Title: CD44 (CD44 antigen) in Equus caballus

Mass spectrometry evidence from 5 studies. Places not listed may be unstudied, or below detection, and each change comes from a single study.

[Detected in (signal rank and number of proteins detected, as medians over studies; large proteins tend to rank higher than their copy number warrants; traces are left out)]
  superficial digital flexor tendon — no. 330 of 4600 (1 study)
  deep digital flexor tendon — no. 350 of 3900 (1 study)
  common digital extensor tendon — no. 380 of 3800 (1 study)
  myofibroblasts — no. 670 of 3200 (1 study)
  left atrium — no. 680 of 3100 (3 studies, 360 to 2200)
  right atrium — no. 1200 of 3900 (2 studies, 600 to 1700)
  left ventricle — no. 1600 of 3600 (2 studies, 1100 to 2100)
  right ventricle — no. 2100 of 4600 (1 study)